CFL1, Cofilin-1 in Ovis aries

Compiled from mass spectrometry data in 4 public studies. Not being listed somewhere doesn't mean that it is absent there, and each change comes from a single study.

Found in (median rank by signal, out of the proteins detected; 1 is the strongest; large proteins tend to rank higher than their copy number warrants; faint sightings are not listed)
lymphatic muscle cells	#65 of 770 (1 study)
liver	#340 of 4100 (2 studies, 280 to 400)

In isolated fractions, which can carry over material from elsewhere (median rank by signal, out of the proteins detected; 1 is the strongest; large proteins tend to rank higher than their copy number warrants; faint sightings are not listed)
amniotic epithelial cells, microvesicle-depleted culture medium	#86 of 2100 (1 study)
amniotic epithelial cells, culture medium	#100 of 2400 (1 study)